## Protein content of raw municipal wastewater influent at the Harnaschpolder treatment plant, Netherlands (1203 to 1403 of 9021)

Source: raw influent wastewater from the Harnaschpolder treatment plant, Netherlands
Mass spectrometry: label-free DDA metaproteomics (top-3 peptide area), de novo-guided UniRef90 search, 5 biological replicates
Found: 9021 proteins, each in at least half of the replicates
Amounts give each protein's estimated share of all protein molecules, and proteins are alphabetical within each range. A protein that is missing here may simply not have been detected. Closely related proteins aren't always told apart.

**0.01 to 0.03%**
2A11 (Fruit-specific protein) from Solanum lycopersicum; A0A0C1CY86 (Alkyl hydroperoxide reductase); A0A0D0SIA4 (Large ribosomal subunit protein bL31); A0A0F5APC0 (Isocitrate dehydrogenase); A0A126ZFD5 (Elongation factor P); A0A134CAA8 (B12 binding domain protein); A0A1C5Y3Z2 (Gram-positive cocci surface proteins LPxTG domain-containing protein); A0A1H8Z8I2 (Large ribosomal subunit protein bL31); A0A1I0P8P4 (Chaperonin GroEL); A0A1Q5VLY1 (DNA-directed RNA polymerase subunit alpha); A0A1Q6HEH9 (Inosine-5'-monophosphate dehydrogenase); A0A1U9JJ20 (Porin); A0A1U9JL60 (Porin domain-containing protein); A0A1Y2QV72 (Small ribosomal subunit protein uS7); A0A2D0IIR0 (Porin domain-containing protein); A0A2D5P6P0 (Cytochrome C); A0A2I8QXF7 (DNA-directed RNA polymerase subunit alpha); A0A2S0LC18 (Alkyl hydroperoxide reductase); A0A2T4TCR9 (Pyruvate:ferredoxin oxidoreductase); A0A355TYU2 (ABC transporter substrate-binding protein).
A0A380N603 (Ureidoglycolate dehydrogenase); A0A3B9K6V8 (Large ribosomal subunit protein bL31); A0A415FTD8 (Pyruvate:ferredoxin oxidoreductase); A0A494T352 (UTP--glucose-1-phosphate uridylyltransferase); A0A494TDT7 (Phosphate acetyltransferase); A0A5C7SVX3 (60 kDa chaperonin); A0A6N2SCG9 (Maltose-binding periplasmic proteins/domains); A0A7Y5UTH5 (ATP synthase subunit beta); A0A8C2SLS8 (Myosin-4) from Capra hircus; A0A929W2T8 (Phosphoenolpyruvate carboxykinase (ATP)); A0A943TGJ0 (Ig-like domain-containing protein); A0A9D9VRA2 (Elongation factor P); A0A9E0JND2 (DUF4214 domain-containing protein); ACE (Angiotensin-converting enzyme) from Homo sapiens; adhE (Aldehyde-alcohol dehydrogenase) from Trichococcus shcherbakoviae; araA (L-arabinose isomerase) from Segatella copri; BHF72_0449 (Ferritin) from Cloacibacterium normanense; BHF72_1186 (Outer membrane efflux family protein) from Cloacibacterium normanense; BHV80_03720 (Heat-shock protein) from Phocaeicola vulgatus; BILFYP9_04797 (18 kDa heat shock protein) from Bacteroides intestinalis.
BUTYVIB_01096 (Amylopullulanase X25 domain-containing protein) from Eshraghiella crossota; BvMPK_1610 (Outer membrane receptor proteins mostly Fe transport) from Phocaeicola vulgatus; C3729_04970 (Tetratricopeptide repeat family protein) from Cloacibacterium normanense; C4N21_04840 (C4-dicarboxylate ABC transporter substrate-binding protein) from Faecalibacterium prausnitzii; C6X1G1 (Small ribosomal subunit protein bS16); C802_00324 (Gluconate 5-dehydrogenase) from Phocaeicola sartorii; CASP14 (Caspase-14) from Homo sapiens; CAT (Catalase) from Homo sapiens; ccoO (Cytochrome-c oxidase cbb3-type subunit II) from Aliarcobacter cryaerophilus; CE91St7_18710 (Heat-shock protein) from Phocaeicola dorei; CF386_00590 (Isocitrate dehydrogenase) from Paraphotobacterium marinum; CJ673_06765 (Periplasmic nitrate reductase electron transfer subunit) from Aliarcobacter cryaerophilus; CTSD (Cathepsin D) from Homo sapiens; DHW31_00990 (OmpA-like domain-containing protein) from Bacteroides graminisolvens; DNASE1 (Deoxyribonuclease-1) from Homo sapiens; DSP (Desmoplakin) from Homo sapiens; DW105_12645 (Acid shock protein) from Phocaeicola vulgatus; DW150_02545 (TonB-dependent receptor) from Phocaeicola vulgatus; DW150_03825 (Hsp20/alpha crystallin family protein) from Phocaeicola vulgatus; DWW04_01455 (Hsp20/alpha crystallin family protein) from Phocaeicola dorei.
E3N88_20444 (ATP synthase subunit beta) from Mikania micrantha; efp (Elongation factor P) from Verminephrobacter eiseniae; efp (Elongation factor P) from Paracidovorax citrulli; ERS852420_00976 (L-fucose isomerase and related proteins) from Roseburia faecis; F2Y51_10035 (TonB-dependent receptor) from Phocaeicola dorei; F7D42_00175 (TonB-dependent receptor) from Segatella copri; F7D73_01090 (RagB/SusD family nutrient uptake outer membrane protein) from Segatella copri; FTL (Ferritin light chain) from Homo sapiens; fusA (Elongation factor G) from Segatella hominis; galU (UTP--glucose-1-phosphate uridylyltransferase) from Arcobacter sp. AZ-2023; galU (UTP--glucose-1-phosphate uridylyltransferase) from Aliarcobacter cryaerophilus; gap (Glyceraldehyde-3-phosphate dehydrogenase) from Trichococcus flocculiformis; gap (Glyceraldehyde-3-phosphate dehydrogenase) from Subdoligranulum variabile; gdhA (Glutamate dehydrogenase) from Arenibacter certesii; GLAV3 (11S globulin) from Avena sativa; gno (Gluconate 5-dehydrogenase) from Phocaeicola vulgatus; groEL1 (Chaperonin GroEL 1) from Streptomyces albus; groES (Co-chaperonin GroES) from Acinetobacter bohemicus; groL (Chaperonin GroEL) from Segatella copri; gyrB (DNA gyrase subunit B) from Aliarcobacter thereius.
H0PUL2 (Elongation factor G); HMPREF1058_01301 (Cell surface protein) from Phocaeicola vulgatus; HMPREF9453_01385 (Methylmalonyl-CoA decarboxylase alpha subunit) from Dialister succinatiphilus; HNR75_000164 (Porin) from Tolumonas osonensis; icd (Isocitrate dehydrogenase) from Grimontia marina; icd (Isocitrate dehydrogenase) from Photobacterium damselae; ITLN2 (Intelectin-2) from Homo sapiens; JCM15093_1903 (Major outer membrane protein OmpA) from Bacteroides graminisolvens; KH315_08155 (Twin-arginine translocation signal domain-containing protein) from Faecalibacterium prausnitzii; KRT78 (Keratin, type II cytoskeletal 78) from Homo sapiens; L292_1738 (Outer membrane protein A) from Acinetobacter junii; LOC111491092 (11S globulin subunit beta-like) from Cucurbita maxima; LOC111491093 (11S globulin seed storage protein 2-like) from Cucurbita maxima; LTP1 (Non-specific lipid-transfer protein 1) from Hordeum vulgare; M622_02235 (Nitrite reductase) from Thauera terpenica; malP_2 (Alpha-1 4 glucan phosphorylase) from Streptococcus suis; metQ (Lipoprotein) from Aeromonas hydrophila; N8VT73 (Phasin domain-containing protein); OsI_15082 (ATP synthase subunit C plastid) from Oryza sativa; pckA (Phosphoenolpyruvate carboxykinase (ATP)) from Segatella copri.
pgk (Phosphoglycerate kinase) from Trichococcus ilyis; porA (Pyruvate:ferredoxin oxidoreductase) from Faecalibacterium prausnitzii; pruA (L-glutamate gamma-semialdehyde dehydrogenase) from Cloacibacterium normanense; R5KRJ7 (Hydroxylamine reductase); R6QRU6 (Large ribosomal subunit protein bL31); R6ZYF6 (Large ribosomal subunit protein bL31); RHOM_06615 (Sugars ABC transporter substrate-binding protein) from Roseburia hominis; RJG51_06850 (YceI family protein) from Arcobacter sp. AZ-2023; RJG54_11355 (YceI family protein) from Arcobacter sp. AZ-2023; rplB (Large ribosomal subunit protein uL2) from Alkanindiges hydrocarboniclasticus; rplL (Large ribosomal subunit protein bL12) from Ornithobacterium rhinotracheale; rplL (Large ribosomal subunit protein bL12) from Bifidobacterium adolescentis; rplM (Large ribosomal subunit protein uL13) from Cloacibacterium normanense; rplP (Large ribosomal subunit protein uL16) from Aliarcobacter cryaerophilus; rpmE (Large ribosomal subunit protein bL31) from Qiania dongpingensis; rpmE (Large ribosomal subunit protein bL31) from Lachnospira eligens; rpmE (Large ribosomal subunit protein bL31) from [Clostridium] fimetarium; rpoA (DNA-directed RNA polymerase subunit alpha) from Aeromonas sobria; rpsB (Small ribosomal subunit protein uS2) from Verminephrobacter eiseniae; rpsF (Small ribosomal subunit protein bS6) from Segatella copri.
rpsH (Small ribosomal subunit protein uS8) from Indibacter alkaliphilus; rpsP (Small ribosomal subunit protein bS16) from Halpernia humi; RUMCAL_02953 (Endoglucanase) from Ruminococcus callidus; SAMN02745977_00098 (Alkyl hydroperoxide reductase C) from Brachymonas denitrificans; SAMN02745977_02353 (Cytochrome c5) from Brachymonas denitrificans; SAMN05216375_10821 (Bacterial extracellular solute-binding protein) from Trichococcus ilyis; T1682 (Isocitrate dehydrogenase) from Photobacterium profundum; tpiA (Triosephosphate isomerase) from Trichococcus ilyis; tpiA (Triosephosphate isomerase) from Cloacibacterium normanense; tsf (Elongation factor Ts) from Segatella copri; TTN (Connectin) from Gallus gallus; tuf (Elongation factor Tu) from Arcobacter caeni; tuf (Elongation factor Tu) from Phocaeicola vulgatus; tuf (Elongation factor Tu) from Apibacter mensalis; ugpC (Sugar/spermidine/putrescine/iron/thiamine ABC transporter ATPase) from Roseburia faecis; UniRef100_UPI000280832C (DNA-directed RNA polymerase subunit alpha); UniRef100_UPI0005AB2744 (DNA-directed RNA polymerase subunit alpha); UniRef100_UPI0005B4305B (DNA-directed RNA polymerase subunit alpha); UniRef100_UPI0005F06F81 (DNA-directed RNA polymerase subunit alpha); UniRef100_UPI0006A59658 (DNA-directed RNA polymerase subunit alpha).
UniRef100_UPI000E4FF262 (TonB-dependent receptor); UniRef100_UPI000F7B90C4 (DNA-directed RNA polymerase subunit alpha); UniRef100_UPI00112F0888 (YceI family protein); UniRef100_UPI00112F248D (cytochrome-c oxidase cbb3-type subunit II); UniRef100_UPI0011E003BF (UTP--glucose-1-phosphate uridylyltransferase GalU); UniRef100_UPI00146FD836 (Hsp20/alpha crystallin family protein); UniRef100_UPI0015B3BB10 (TonB-dependent receptor); UniRef100_UPI00191DD59C (DNA-directed RNA polymerase subunit alpha); UniRef100_UPI00191E0445 (DNA-directed RNA polymerase subunit alpha); UniRef100_UPI00192AB620 (gluconate 5-dehydrogenase); UniRef100_UPI001BFCAA7B (DNA-directed RNA polymerase subunit alpha); UniRef100_UPI001C3824E7 (Hsp20/alpha crystallin family protein); UniRef100_UPI001D086F53 (PL29 family lyase N-terminal domain-containing protein); UniRef100_UPI001E3CF949 (DNA-directed RNA polymerase subunit alpha); UniRef100_UPI001EED84AB (DNA-directed RNA polymerase subunit alpha); UniRef100_UPI001F244C44 (TonB-dependent receptor); UniRef100_UPI001F276266 (TonB-dependent receptor); UniRef100_UPI001FD29E17 (DNA-directed RNA polymerase subunit alpha); UniRef100_UPI0020914C73 (Hsp20/alpha crystallin family protein); UniRef100_UPI00214DFE5B (DNA-directed RNA polymerase subunit alpha).
UniRef100_UPI0021B30157 (YceI family protein); UniRef100_UPI0021B32812 (YceI family protein); UniRef100_UPI0021B411FD (YceI family protein); UniRef100_UPI0021B5DE32 (YceI family protein); UniRef100_UPI0021B63A1E (YceI family protein); UniRef100_UPI0021B6B0FD (YceI family protein); UniRef100_UPI0021B6D567 (YceI family protein); UniRef100_UPI00223F425C (DNA-directed RNA polymerase subunit alpha); UniRef100_UPI00227B6EAA (DNA-directed RNA polymerase subunit alpha); UniRef100_UPI0023F302C4 (OmpA family protein); UniRef100_UPI00240A3D93 (OmpA family protein); UniRef100_UPI0025931321 (gluconate 5-dehydrogenase); UniRef100_UPI00266702EE (DNA-directed RNA polymerase subunit alpha); UniRef100_UPI00280B928B (OmpA family protein); UniRef100_UPI002A801EBF (TonB-dependent receptor); UniRef100_UPI002B49D797 (DNA-directed RNA polymerase subunit alpha); UniRef100_UPI002B49EAA2 (DNA-directed RNA polymerase subunit alpha); UniRef100_UPI002B4A121A (DNA-directed RNA polymerase subunit alpha); UniRef100_UPI003004E924 (DNA-directed RNA polymerase subunit alpha); UniRef90_UPI0003FD1C6D (Fe-S-containing hydro-lyase).
UniRef90_UPI0011DF3602 (major outer membrane protein); UniRef90_UPI0015D1A58E (OmpA family protein); UniRef90_UPI001899CFA2 (flagellin); UniRef90_UPI00189B9750 (NPXTG-anchored protein); UniRef90_UPI00191B441D (DUF2147 domain-containing protein); UniRef90_UPI001922E370 (flagellin); UniRef90_UPI001AE3A1DA (cold-shock protein); UniRef90_UPI001B330DC8 (branched-chain amino acid ABC transporter substrate-binding protein); UniRef90_UPI001BCB0D8A (RagB/SusD family nutrient uptake outer membrane protein); UniRef90_UPI001EF3721C (NADP-dependent isocitrate dehydrogenase); UniRef90_UPI0021B40066 (major outer membrane protein); UniRef90_UPI0021B43B48 (molybdopterin-dependent oxidoreductase); UniRef90_UPI002230D30B (hypothetical protein); UniRef90_UPI00242F4691 (elongation factor Tu); UniRef90_UPI00257A3BA1 (Ldh family oxidoreductase); UniRef90_UPI0026147973 (TonB-dependent receptor); UniRef90_UPI0026740D13 (S-layer homology domain-containing protein); UniRef90_UPI0028E54EFC (OmpA family protein); UniRef90_UPI002ACB153D (nucleoside-diphosphate kinase); UniRef90_UPI002B4B0F4F (fumarate hydratase).
UniRef90_UPI002C976793 (elongation factor P).